nrdR – Transcriptional repressor NrdR, Escherichia coli

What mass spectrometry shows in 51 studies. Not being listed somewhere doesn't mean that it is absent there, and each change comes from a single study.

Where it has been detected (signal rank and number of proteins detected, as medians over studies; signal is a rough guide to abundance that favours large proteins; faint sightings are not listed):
  cultured cells (Escherichia coli with Escherichia phage hildybeyeler); #760 of 2400 (1 study)
  biofilm; #790 of 2100 (2 studies, 600 to 980)
  cultured cells; #830 of 1900 (45 studies, middle half 720 to 1000)
  cultured cells (Escherichia coli with Escherichia virus T7); #1000 of 2700 (1 study)
  cultured cells (Escherichia coli with Eggerthella lenta); #920 of 1300 (1 study)

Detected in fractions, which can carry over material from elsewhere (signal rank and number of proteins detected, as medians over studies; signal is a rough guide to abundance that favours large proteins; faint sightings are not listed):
  cultured cells, protein aggregates; #660 of 2400 (1 study)

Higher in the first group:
  editing-deficient IleRS vs wild-type IleRS, both with clpB deletion and valine added — Escherichia coli K-12 cells — 1.9-fold (n=4)
  editing-deficient IleRS vs wild-type IleRS, both with clpB deletion and norvaline added — Escherichia coli K-12 cells — 1.5-fold (n=4)
  valine added vs no addition, editing-deficient IleRS with clpB deletion — Escherichia coli K-12 cells — 1.6-fold (n=4)
  valine added vs no addition, editing-deficient IleRS — Escherichia coli K-12 cells — 1.5-fold (n=4)
  norvaline added vs no addition, editing-deficient IleRS — Escherichia coli K-12 cells — 1.5-fold (n=4)
  Resc4 expression vs natural metC expression — soluble fraction of E. coli delta metC cells grown in minimal medium to stationary phase — 1.7-fold (n=3)

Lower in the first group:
  90 min outgrowth vs stationary phase (0 min) — Escherichia coli K-12 cells growing in LB — 2.2-fold (n=2)